Title: Uncharacterized protein (SYNCRIP) in Cavia porcellus

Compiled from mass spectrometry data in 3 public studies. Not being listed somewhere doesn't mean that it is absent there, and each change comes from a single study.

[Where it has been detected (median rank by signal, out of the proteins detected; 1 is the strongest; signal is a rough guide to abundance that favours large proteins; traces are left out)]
choroid  rank 500 of 6700 (1 study)
sclera  rank 790 of 6100 (1 study)
retina  rank 1600 of 6600 (1 study)
cochlea  rank 700 of 1300 (1 study)

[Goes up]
left ventricle free wall of guinea pig hearts; aortic constriction plus isoproterenol heart failure vs sham control: 1.5-fold (n=4)